## pgm, Phosphoglucomutase, Bordetella pertussis [Q7VUF5]

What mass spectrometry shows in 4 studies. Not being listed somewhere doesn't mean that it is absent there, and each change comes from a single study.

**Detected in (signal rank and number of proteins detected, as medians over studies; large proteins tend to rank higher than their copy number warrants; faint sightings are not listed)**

* cultured cells | rank 370 of 1500 (4 studies, 270 to 560)

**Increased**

* hfq deletion vs wild type, both in iron-depleted medium — Bordetella pertussis Tohama I cultured in Steiner-Scholte medium — 3x (n=4)
* iron-depleted vs iron-replete medium, hfq mutant — Bordetella pertussis Tohama I cultured in Steiner-Scholte medium — 3.6x (n=4)

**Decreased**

* JN1 rplN 5'-UTR mutant vs wild type — TCA-precipitated culture supernatant of Bordetella pertussis Tohama I grown in Stainer-Scholte medium — 1.7x (n=3)